## tes – Testin, Danio rerio

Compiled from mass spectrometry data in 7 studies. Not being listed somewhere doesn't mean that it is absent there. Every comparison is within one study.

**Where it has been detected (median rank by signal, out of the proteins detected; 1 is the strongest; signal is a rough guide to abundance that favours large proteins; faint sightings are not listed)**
PAC2 cells	rank 580 of 6400 (1 study)
embryo	rank 600 of 3800 (1 study)
heart atrium	rank 480 of 830 (1 study)
atrium	rank 1300 of 5300 (1 study)
larval trunk	rank 2200 of 5700 (1 study)
ventricle	rank 2900 of 5000 (1 study)
sperm	rank 3100 of 4700 (1 study)

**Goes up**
whole eyes of adult zebrafish | bbs1 knockout vs wild type | 6-fold (n=4)